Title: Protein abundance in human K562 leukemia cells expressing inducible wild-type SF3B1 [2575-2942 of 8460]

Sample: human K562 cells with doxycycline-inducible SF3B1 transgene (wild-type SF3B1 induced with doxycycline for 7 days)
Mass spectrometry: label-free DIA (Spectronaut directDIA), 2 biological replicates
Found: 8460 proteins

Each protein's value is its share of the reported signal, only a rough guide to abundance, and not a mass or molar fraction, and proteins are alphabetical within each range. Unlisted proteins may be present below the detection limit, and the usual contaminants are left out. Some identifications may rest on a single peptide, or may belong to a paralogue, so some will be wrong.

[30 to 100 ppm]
ABRAXAS2, BRISC complex subunit Abraxas 2
ACACB, Acetyl-CoA carboxylase 2
ACAP2, Arf-GAP with coiled-coil, ANK repeat and PH domain-containing protein 2
ACO1, Cytoplasmic aconitate hydratase
ACOT9, Acyl-coenzyme A thioesterase 9, mitochondrial
ACSL1, Long-chain-fatty-acid--CoA ligase 1
ADD2, Beta-adducin
ADI1, Acireductone dioxygenase
ADO, 2-aminoethanethiol dioxygenase
AFDN, Afadin
AGFG1, Arf-GAP domain and FG repeat-containing protein 1
AGPAT3, 1-acyl-sn-glycerol-3-phosphate acyltransferase gamma
AGPAT5, 1-acyl-sn-glycerol-3-phosphate acyltransferase epsilon
ALKBH5, RNA demethylase ALKBH5
AMFR, E3 ubiquitin-protein ligase AMFR
ANLN, Anillin
ANO10, Anoctamin-10
AP3B1, AP-3 complex subunit beta-1
AP3M1, AP-3 complex subunit mu-1
APOL2, Apolipoprotein L2
ARG2, Arginase-2, mitochondrial
ARID1A, AT-rich interactive domain-containing protein 1A
ARID4B, AT-rich interactive domain-containing protein 4B
ARL2, ADP-ribosylation factor-like protein 2
ARL6IP1, ADP-ribosylation factor-like protein 6-interacting protein 1
ARMC8, Armadillo repeat-containing protein 8
ASF1A, Histone chaperone ASF1A
ATAD3B, ATPase family AAA domain-containing protein 3B
ATG4B, Cysteine protease ATG4B
ATOX1, Copper transport protein ATOX1
ATP2A3, Sarcoplasmic/endoplasmic reticulum calcium ATPase 3
AVL9, Late secretory pathway protein AVL9 homolog
BAX, Apoptosis regulator BAX
BAZ2A, Bromodomain adjacent to zinc finger domain protein 2A
BCL2L13, Bcl-2-like protein 13
BMP2K, BMP-2-inducible protein kinase
BRAT1, Integrator complex assembly factor BRAT1
BRK1, Protein BRICK1
BTK, Tyrosine-protein kinase BTK
BUD13, BUD13 homolog
C4BPA, C4b-binding protein alpha chain
C8orf33, UPF0488 protein C8orf33
CAMK2G, Calcium/calmodulin-dependent protein kinase type II subunit gamma
CASP6, Caspase-6
CAVIN1, Caveolae-associated protein 1
CBR1, Carbonyl reductase [NADPH] 1
CCDC12, Coiled-coil domain-containing protein 12
CCDC43, Coiled-coil domain-containing protein 43
CCNA2, Cyclin-A2
CCNH, Cyclin-H
CD46, Membrane cofactor protein
CDCA8, Borealin
CFDP1, Craniofacial development protein 1
CHD1, Chromodomain-helicase-DNA-binding protein 1
CHMP1B, Charged multivesicular body protein 1b
CHMP7, Charged multivesicular body protein 7
CLCC1, Chloride channel CLIC-like protein 1
CLP1, Polyribonucleotide 5'-hydroxyl-kinase Clp1
CMPK2, UMP-CMP kinase 2, mitochondrial
CMTR1, Cap-specific mRNA (nucleoside-2'-O-)-methyltransferase 1
CNOT7, CCR4-NOT transcription complex subunit 7
CNOT9, CCR4-NOT transcription complex subunit 9
COPS6, COP9 signalosome complex subunit 6
COX7A2L, Cytochrome c oxidase subunit 7A2-like, mitochondrial
CPSF4, Cleavage and polyadenylation specificity factor subunit 4
CRYZL1, Quinone oxidoreductase-like protein 1
CUL2, Cullin-2
CUL4A, Cullin-4A
CUSTOS, Protein CUSTOS
CWC27, Spliceosome-associated protein CWC27 homolog
CWF19L1, CWF19-like protein 1
CXorf38, Uncharacterized protein CXorf38
CYP51A1, Lanosterol 14-alpha demethylase
DAXX, Death domain-associated protein 6
DCAF1, DDB1- and CUL4-associated factor 1
DCK, Deoxycytidine kinase
DDRGK1, DDRGK domain-containing protein 1
DDX52, Probable ATP-dependent RNA helicase DDX52
DERL1, Derlin-1
DHCR24, Delta(24)-sterol reductase
DHX38, Pre-mRNA-splicing factor ATP-dependent RNA helicase PRP16
DHX57, Putative ATP-dependent RNA helicase DHX57
DIP2B, Disco-interacting protein 2 homolog B
DNAJC19, Mitochondrial import inner membrane translocase subunit TIM14
DOHH, Deoxyhypusine hydroxylase
DPM3, Dolichol-phosphate mannosyltransferase subunit 3
DSG2, Desmoglein-2
DUSP12, Dual specificity protein phosphatase 12
DYNC1LI2, Cytoplasmic dynein 1 light intermediate chain 2
E2F8, Transcription factor E2F8
EEA1, Early endosome antigen 1
EED, Polycomb protein EED
EHHADH, Peroxisomal bifunctional enzyme
EIF2AK2, Interferon-induced, double-stranded RNA-activated protein kinase
EIF2B2, Translation initiation factor eIF2B subunit beta
EIF4G3, Eukaryotic translation initiation factor 4 gamma 3
EMC6, ER membrane protein complex subunit 6
EML2, Echinoderm microtubule-associated protein-like 2
ERAL1, GTPase Era, mitochondrial
ERCC6L, DNA excision repair protein ERCC-6-like
EXOC2, Exocyst complex component 2
FAM117A, Protein FAM117A
FAM136A, Protein FAM136A
FANCD2, Fanconi anemia group D2 protein
FBXL18, F-box/LRR-repeat protein 18
FCF1, rRNA-processing protein FCF1 homolog
FER, Tyrosine-protein kinase Fer
FHL3, Four and a half LIM domains protein 3
FKBP14, Peptidyl-prolyl cis-trans isomerase FKBP14
FKBP9, Peptidyl-prolyl cis-trans isomerase FKBP9
FOXK2, Forkhead box protein K2
FUNDC2, FUN14 domain-containing protein 2
GADD45GIP1, Large ribosomal subunit protein mL64
GALM, Galactose mutarotase
GAN, Gigaxonin
GCDH, Glutaryl-CoA dehydrogenase, mitochondrial
GCLC, Glutamate--cysteine ligase catalytic subunit
GHDC, GH3 domain-containing protein
GINS2, DNA replication complex GINS protein PSF2
GINS3, DNA replication complex GINS protein PSF3
GK, Glycerol kinase
GLYR1, Cytokine-like nuclear factor N-PAC
GMNN, Geminin
GNA11, Guanine nucleotide-binding protein subunit alpha-11
GNA13, Guanine nucleotide-binding protein subunit alpha-13
GNPNAT1, Glucosamine 6-phosphate N-acetyltransferase
GNS, N-acetylglucosamine-6-sulfatase
GPD1L, Glycerol-3-phosphate dehydrogenase 1-like protein
GSE1, Genetic suppressor element 1
GTF2F2, General transcription factor IIF subunit 2
GTF3C1, General transcription factor 3C polypeptide 1
GUK1, Guanylate kinase
GYS1, Glycogen [starch] synthase, muscle
H2BC26, Histone H2B type 3-B
HACL1, 2-hydroxyacyl-CoA lyase 1
HAGH, Hydroxyacylglutathione hydrolase, mitochondrial
HBQ1, Hemoglobin subunit theta-1
HDAC2, Histone deacetylase 2
HDHD3, Haloacid dehalogenase-like hydrolase domain-containing protein 3
HEATR3, HEAT repeat-containing protein 3
HMMR, Hyaluronan mediated motility receptor
HSD17B11, Estradiol 17-beta-dehydrogenase 11
HSP90AB4P, Putative heat shock protein HSP 90-beta 4
HTATIP2, Protein HTATIP2
IFT25, Intraflagellar transport protein 25 homolog
INTS10, Integrator complex subunit 10
INTS11, Integrator complex subunit 11
IRGQ, Immunity-related GTPase family Q protein
ISY1, Pre-mRNA-splicing factor ISY1 homolog
ITGA5, Integrin alpha-5
ITPR2, Inositol 1,4,5-trisphosphate-gated calcium channel ITPR2
KDM3A, Lysine-specific demethylase 3A
KIDINS220, Kinase D-interacting substrate of 220 kDa
KIN, DNA/RNA-binding protein KIN17
KLC1, Kinesin light chain 1
KLC2, Kinesin light chain 2
KPNA1, Importin subunit alpha-5
KRI1, Protein KRI1 homolog
KTN1, Kinectin
LAMP1, Lysosome-associated membrane glycoprotein 1
LARP7, La-related protein 7
LEMD2, LEM domain-containing protein 2
LRRC57, Leucine-rich repeat-containing protein 57
LRRFIP1, Leucine-rich repeat flightless-interacting protein 1
LTV1, Protein LTV1 homolog
LYRM7, Complex III assembly factor LYRM7
M6PR, Cation-dependent mannose-6-phosphate receptor
MACROD1, ADP-ribose glycohydrolase MACROD1
MAGOH, Protein mago nashi homolog
MBLAC2, Acyl-coenzyme A thioesterase MBLAC2
MCCC2, Methylcrotonoyl-CoA carboxylase beta chain, mitochondrial
MCMBP, Mini-chromosome maintenance complex-binding protein
MEA1, Male-enhanced antigen 1
MEMO1, Protein MEMO1
MINDY3, Ubiquitin carboxyl-terminal hydrolase MINDY-3
MKLN1, Muskelin
MKRN2, E3 ubiquitin-protein ligase makorin-2
MMS19, MMS19 nucleotide excision repair protein homolog
MON2, Protein MON2 homolog
MPHOSPH10, U3 small nucleolar ribonucleoprotein protein MPP10
MPST, 3-mercaptopyruvate sulfurtransferase
MPV17, Mitochondrial inner membrane protein Mpv17
MRPL40, Large ribosomal subunit protein mL40
MRRF, Ribosome-recycling factor, mitochondrial
MTA3, Metastasis-associated protein MTA3
MTIF2, Translation initiation factor IF-2, mitochondrial
MTX2, Metaxin-2
MYH11, Myosin-11
NAA35, N-alpha-acetyltransferase 35, NatC auxiliary subunit
NACC1, Nucleus accumbens-associated protein 1
NDRG2, Protein NDRG2
NDRG3, Protein NDRG3
NDUFA11, NADH dehydrogenase [ubiquinone] 1 alpha subcomplex subunit 11
NDUFA3, NADH dehydrogenase [ubiquinone] 1 alpha subcomplex subunit 3
NDUFA7, NADH dehydrogenase [ubiquinone] 1 alpha subcomplex subunit 7
NECAP2, Adaptin ear-binding coat-associated protein 2
NEMF, Ribosome quality control complex subunit NEMF
NENF, Neudesin
NIBAN2, Protein Niban 2
NIPBL, Nipped-B-like protein
NIPSNAP1, Protein NipSnap homolog 1
NME7, Nucleoside diphosphate kinase homolog 7
NOL6, Nucleolar protein 6
NOP14, Nucleolar protein 14
NOP16, Nucleolar protein 16
NOP53, Ribosome biogenesis protein NOP53
NOSIP, Nitric oxide synthase-interacting protein
NSUN5, 28S rRNA (cytosine-C(5))-methyltransferase
NT5C3A, Cytosolic 5'-nucleotidase 3A
NUDCD3, NudC domain-containing protein 3
NUDT1, Oxidized purine nucleoside triphosphate hydrolase
NUF2, Kinetochore protein Nuf2
NUFIP2, FMR1-interacting protein NUFIP2
NUP37, Nucleoporin Nup37
NUP62, Nuclear pore glycoprotein p62
OGFOD1, Prolyl 3-hydroxylase OGFOD1
OGFR, Opioid growth factor receptor
OGT, UDP-N-acetylglucosamine--peptide N-acetylglucosaminyltransferase 110 kDa subunit
OSBPL8, Oxysterol-binding protein-related protein 8
PAXBP1, PAX3- and PAX7-binding protein 1
PC, Pyruvate carboxylase, mitochondrial
PCBD1, Pterin-4-alpha-carbinolamine dehydratase
PCID2, PCI domain-containing protein 2
PDCD2, Programmed cell death protein 2
PDF, Peptide deformylase, mitochondrial
PDXDC1, Pyridoxal-dependent decarboxylase domain-containing protein 1
PEF1, Peflin
PFKFB4, 6-phosphofructo-2-kinase/fructose-2,6-bisphosphatase 4
PI4KA, Phosphatidylinositol 4-kinase alpha
PIP4K2C, Phosphatidylinositol 5-phosphate 4-kinase type-2 gamma
PLAA, Phospholipase A-2-activating protein
PLCG1, 1-phosphatidylinositol 4,5-bisphosphate phosphodiesterase gamma-1
PLIN2, Perilipin-2
PLRG1, Pleiotropic regulator 1
PNISR, Arginine/serine-rich protein PNISR
PNKP, Bifunctional polynucleotide phosphatase/kinase
POLA2, DNA polymerase alpha subunit B
POLB, DNA polymerase beta
POLDIP2, Polymerase delta-interacting protein 2
POLE3, DNA polymerase epsilon subunit 3
POLR1F, DNA-directed RNA polymerase I subunit RPA43
POP1, Ribonucleases P/MRP protein subunit POP1
PPFIA3, Liprin-alpha-3
PPIP5K1, Inositol hexakisphosphate and diphosphoinositol-pentakisphosphate kinase 1
PPP1R2, Protein phosphatase inhibitor 2
PPP4R3B, Serine/threonine-protein phosphatase 4 regulatory subunit 3B
PRCP, Lysosomal Pro-X carboxypeptidase
PRKAR2B, cAMP-dependent protein kinase type II-beta regulatory subunit
PRKCI, Protein kinase C iota type
PRKD2, Serine/threonine-protein kinase D2
PRMT3, Protein arginine N-methyltransferase 3
PRPF38B, Pre-mRNA-splicing factor 38B
PSME4, Proteasome activator complex subunit 4
PSMG3, Proteasome assembly chaperone 3
PTPN11, Tyrosine-protein phosphatase non-receptor type 11
PURA, Transcriptional activator protein Pur-alpha
QDPR, Dihydropteridine reductase
RAB13, Ras-related protein Rab-13
RAB3IL1, Guanine nucleotide exchange factor for Rab-3A
RAB8A, Ras-related protein Rab-8A
RABGGTA, Geranylgeranyl transferase type-2 subunit alpha
RAP1A, Ras-related protein Rap-1A
RAP1GDS1, Rap1 GTPase-GDP dissociation stimulator 1
RAPGEF6, Rap guanine nucleotide exchange factor 6
RBBP6, E3 ubiquitin-protein ligase RBBP6
RBM4, RNA-binding protein 4
RFT1, Man(5)GlcNAc(2)-PP-dolichol translocation protein RFT1
RIDA, 2-iminobutanoate/2-iminopropanoate deaminase
RIOK3, Serine/threonine-protein kinase RIO3
RNASEH2C, Ribonuclease H2 subunit C
RNF2, E3 ubiquitin-protein ligase RING2
RNF40, E3 ubiquitin-protein ligase BRE1B
RPE, Ribulose-phosphate 3-epimerase
RTCA, RNA 3'-terminal phosphate cyclase
S100P, Protein S100-P
SAAL1, Protein SAAL1
SEC16A, Protein transport protein Sec16A
SEC23A, Protein transport protein Sec23A
SEC23IP, SEC23-interacting protein
SEMA4B, Semaphorin-4B
SENP3, Sentrin-specific protease 3
SF3B5, Splicing factor 3B subunit 5
SH3BP1, SH3 domain-binding protein 1
SLC25A19, Mitochondrial thiamine pyrophosphate carrier
SLC27A4, Long-chain fatty acid transport protein 4
SLK, STE20-like serine/threonine-protein kinase
SLX9, Ribosome biogenesis protein SLX9 homolog
SMNDC1, Survival of motor neuron-related-splicing factor 30
SMPD4, Sphingomyelin phosphodiesterase 4
SNX27, Sorting nexin-27
SNX9, Sorting nexin-9
SORT1, Sortilin
SPG21, Maspardin
SPR, Sepiapterin reductase
SSBP3, Single-stranded DNA-binding protein 3
STAU2, Double-stranded RNA-binding protein Staufen homolog 2
STON2, Stonin-2
STRN, Striatin
STX12, Syntaxin-12
SUN1, SUN domain-containing protein 1
SVIP, Small VCP/p97-interacting protein
SYAP1, Synapse-associated protein 1
TAF15, TATA-binding protein-associated factor 2N
TAF2, Transcription initiation factor TFIID subunit 2
TAPBP, Tapasin
TBC1D9B, TBC1 domain family member 9B
TBL1XR1, F-box-like/WD repeat-containing protein TBL1XR1
TCF20, Transcription factor 20
TELO2, Telomere length regulation protein TEL2 homolog
TERF2IP, Telomeric repeat-binding factor 2-interacting protein 1
TEX264, Testis-expressed protein 264
TGFB1, Transforming growth factor beta-1 proprotein
TGFBRAP1, Transforming growth factor-beta receptor-associated protein 1
THG1L, Probable tRNA(His) guanylyltransferase
THOC5, THO complex subunit 5
TIAL1, Nucleolysin TIAR
TIMM23, Mitochondrial import inner membrane translocase subunit Tim23
TJP1, Tight junction protein 1
TM9SF3, Transmembrane 9 superfamily member 3
TMEM209, Transmembrane protein 209
TMEM214, Transmembrane protein 214
TMEM263, Transmembrane protein 263
TMEM41A, Transmembrane protein 41A
TMEM97, Sigma intracellular receptor 2
TMX2, Thioredoxin-related transmembrane protein 2
TOE1, Target of EGR1 protein 1
TOX4, TOX high mobility group box family member 4
TRAF2, TNF receptor-associated factor 2
TRAM1, Translocating chain-associated membrane protein 1
TRAPPC4, Trafficking protein particle complex subunit 4
TRAPPC5, Trafficking protein particle complex subunit 5
TRIM4, E3 ubiquitin-protein ligase TRIM4
TRIM65, E3 ubiquitin-protein ligase TRIM65
TRPV2, Transient receptor potential cation channel subfamily V member 2
TSC22D2, TSC22 domain family protein 2
TSEN15, tRNA-splicing endonuclease subunit Sen15
TSFM, Elongation factor Ts, mitochondrial
TSPO, Translocator protein
TTC3, E3 ubiquitin-protein ligase TTC3
TUBGCP2, Gamma-tubulin complex component 2
TXLNA, Alpha-taxilin
TXLNG, Gamma-taxilin
UBE2L6, Ubiquitin/ISG15-conjugating enzyme E2 L6
UBE2S, Ubiquitin-conjugating enzyme E2 S
UBE3A, Ubiquitin-protein ligase E3A
UBR3, E3 ubiquitin-protein ligase UBR3
UPF3B, Regulator of nonsense transcripts 3B
URB1, Nucleolar pre-ribosomal-associated protein 1
USP24, Ubiquitin carboxyl-terminal hydrolase 24
USP8, Ubiquitin carboxyl-terminal hydrolase 8
VAMP7, Vesicle-associated membrane protein 7
VAV1, Proto-oncogene vav
VCX/VCX3B/VCX2/…, Variable charge X-linked protein 1
VIRMA, Protein virilizer homolog
VKORC1L1, Vitamin K epoxide reductase complex subunit 1-like protein 1
VPS26B, Vacuolar protein sorting-associated protein 26B
WAPL, Wings apart-like protein homolog
WASH3P/WASH2P, Putative WAS protein family homolog 3
WASHC3, WASH complex subunit 3
WASHC5, WASH complex subunit 5
WBP4, WW domain-binding protein 4
WDR4, tRNA (guanine-N(7)-)-methyltransferase non-catalytic subunit WDR4
XPNPEP1, Xaa-Pro aminopeptidase 1
YIPF4, Protein YIPF4
YTHDC1, YTH domain-containing protein 1
ZNF428, Zinc finger protein 428
ZNF512, Zinc finger protein 512
ZNF638, Zinc finger protein 638